**PA0578 GatB/YqeY domain-containing protein, Pseudomonas aeruginosa**

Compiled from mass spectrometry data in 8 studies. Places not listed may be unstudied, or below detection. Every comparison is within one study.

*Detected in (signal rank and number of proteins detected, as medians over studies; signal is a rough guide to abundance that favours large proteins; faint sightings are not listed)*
• cultured cells (Pseudomonas aeruginosa with Pseudomonas phage WCHPA-P1)  rank 1500 of 3400 (1 study)
• cultured cells (Pseudomonas aeruginosa with Pseudomonas phage phiKZ)  rank 1700 of 3000 (2 studies, 1600 to 1700)
• cultured cells  rank 1900 of 3500 (6 studies, 500 to 2500)

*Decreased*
• oxaborole-resistant mutant 5 vs wild type, in Pseudomonas aeruginosa cultured in LB medium to early stationary phase: 1.5× (n=4)